Macroh2a1 (Core histone macro-H2A.1) in Rattus norvegicus

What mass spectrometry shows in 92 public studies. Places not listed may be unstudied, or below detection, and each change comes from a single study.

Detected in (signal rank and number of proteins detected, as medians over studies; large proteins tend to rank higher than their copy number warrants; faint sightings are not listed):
  INS-1 cells | #72 of 5000 (1 study)
  thymus | #88 of 3800 (1 study)
  spleen | #77 of 2600 (1 study)
  INS-1 832/13 cells | #150 of 3200 (1 study)
  cerebellum molecular layer | #220 of 5100 (1 study)
  ependymal cells | #110 of 1100 (1 study)
  glomerulus | #290 of 6200 (1 study)
  cortical neurons | #300 of 4700 (1 study)
  lung | #320 of 5100 (3 studies, 180 to 3000)
  biotube graft | #220 of 1600 (1 study)
  ovary | #280 of 2400 (1 study)
  atrial cardiomyocytes | #390 of 4400 (1 study)
  kidney | #430 of 4000 (6 studies, 260 to 690)
  NR8383 cells | #520 of 6000 (1 study)
  heart primordium | #590 of 7200 (1 study)
  cerebellar white matter | #490 of 4900 (1 study)
  primitive heart tube | #600 of 7100 (1 study)
  kidney tubules | #560 of 5900 (1 study)
  lateral septum | #490 of 3800 (1 study)
  prostate | #500 of 3900 (1 study)
  bone marrow mesenchymal stromal cells | #780 of 7300 (1 study)
  oligodendrocyte precursor cells | #540 of 3400 (1 study)
  submandibular gland | #660 of 4700 (1 study)
  medial amygdala | #670 of 4500 (1 study)
  heart ventricle | #460 of 2100 (1 study)
  brain | #600 of 3200 (7 studies, 340 to 1200)
  liver | #630 of 3300 (11 studies, middle half 560 to 670)
  cardiomyocyte-neuron co-culture | #540 of 2500 (1 study)
  trigeminal ganglion | #760 of 4800 (1 study)
  testis | #600 of 3000 (4 studies, 550 to 870)
  astrocytes | #560 of 2200 (2 studies, 400 to 710)
  neurointermediate lobe of pituitary | #1000 of 7400 (2 studies, 790 to 1300)
  muscle | #480 of 1400 (1 study)
  skeletal muscle | #670 of 2600 (2 studies, 630 to 710)
  skin | #370 of 780 (1 study)
  heart left ventricle | #790 of 3400 (3 studies, 730 to 950)
  frontal cortex | #1200 of 6700 (1 study)
  hippocampus | #1000 of 4800 (7 studies, 740 to 1500)
  cerebral cortex | #940 of 3900 (1 study)
  tibialis anterior muscle | #400 of 640 (1 study)
  PC12 cells | #940 of 3600 (1 study)
  Sertoli cells | #1100 of 4400 (1 study)
  heart | #770 of 2100 (11 studies, middle half 650 to 850)
  colon | #720 of 1800 (1 study)
  neocortex | #1000 of 3300 (1 study)
  C6 cells | #500 of 770 (1 study)
  cochlea | #830 of 2000 (1 study)
  spinal cord | #1300 of 4900 (3 studies, 490 to 1300)
  R28 cells | #1300 of 4200 (1 study)
  left atrium | #1700 of 5600 (1 study)
  right atrium | #1800 of 5700 (1 study)
  spermatocytes | #1600 of 4300 (1 study)
  nucleus accumbens | #2000 of 5900 (2 studies, 1000 to 3000)
  spermatids | #1700 of 4200 (1 study)
  right ventricle | #1700 of 3200 (2 studies, 630 to 2800)
  visual cortex | #1300 of 1900 (1 study)
  left ventricle | #2300 of 5400 (1 study)
  cardiomyocytes | #2500 of 4700 (2 studies, 2500 to 2600)

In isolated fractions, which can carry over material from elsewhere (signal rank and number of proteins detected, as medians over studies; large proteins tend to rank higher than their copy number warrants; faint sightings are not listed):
  forebrain, nucleus | #43 of 850 (1 study)
  spermatids, manchette | #65 of 1700 (1 study)
  precision-cut lung slices, culture medium | #52 of 220 (1 study)
  L6 myoblasts, membranes | #420 of 6200 (1 study)
  spleen, extracellular matrix extract | #120 of 480 (1 study)
  PC12 cells, culture medium | #260 of 1900 (1 study)
  cultured neurons, membranes | #360 of 2300 (1 study)
  cultured neuronal cells, culture medium | #660 of 2900 (1 study)
  hippocampus, synaptoneurosomes | #780 of 3800 (1 study)
  liver, microsomes | #1000 of 5400 (1 study)

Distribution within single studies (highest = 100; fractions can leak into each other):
  left atrium 100, right atrium 92, left ventricle 56, right ventricle 35
  spleen 100, lung 57, kidney 37, liver 26, down to skeletal muscle 13
  lung 100, kidney 67, skeletal muscle 42, testis 33
  angiotumoroids 100, microvascular fragment spheroids 61, tumor cell spheroids 28
  fractions of INS-1E cells: nucleus 100, whole 11, membranes 7, cytoplasm 3

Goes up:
  angiotumoroid (tumor cells plus microvascular fragments) vs tumor cell spheroid [angiotumoroids of primary rat breast tumor cells co-cultured with adipose-derived microvascular fragments in low-attachment culture vs spheroids of primary rat breast tumor cells grown in low-attachment culture]: 3.5× (n=4)
  hypoxia-ischemia with placebo vs sham surgery [right brain hemisphere of postnatal day 7 Wistar rat pups]: 1.8× (n=12)
  3D spheroid culture vs 2D monolayer culture [primary cells from DMBA-induced mammary tumours of female Wistar rats, expanded in culture]: quantified only in 3D spheroid (n=5)

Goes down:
  3 days of differentiation vs undifferentiated myoblasts [membrane-enriched fraction of rat L6 myoblast cell line differentiated into myotubes]: 1.4× (n=3)
  7-day myotubes vs undifferentiated myoblasts [membrane-enriched fraction of rat L6 myoblast cell line differentiated into myotubes]: 1.3× (n=3)

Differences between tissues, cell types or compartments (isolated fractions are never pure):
  nucleus vs total lysate [Rattus norvegicus INS-1E cells]: 7.8× higher (n=3)
  tubules vs glomeruli, after ex vivo perifusion [Rattus norvegicus]: 1.8× lower (n=3)
  left atrium vs left ventricle [heart tissue of rats]: 1.8× higher (n=3)
  right atrium vs right ventricle [heart tissue of rats]: 2.5× higher (n=3)
  testis vs kidney [Rattus norvegicus]: 2× lower (n=4)